## NTAQ1 Protein N-terminal glutamine amidohydrolase in Equus caballus [A0A3Q2I1U5]

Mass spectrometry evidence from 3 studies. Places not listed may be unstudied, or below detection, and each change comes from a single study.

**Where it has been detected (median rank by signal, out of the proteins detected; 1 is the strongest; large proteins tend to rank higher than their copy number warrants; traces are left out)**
- right atrium: rank 1400 of 3000 (1 study)
- left atrium: rank 1500 of 3100 (1 study)
- left ventricle: rank 1600 of 2700 (1 study)
- myofibroblasts: rank 1900 of 3200 (1 study)
- superficial digital flexor tendon: rank 2500 of 4600 (1 study)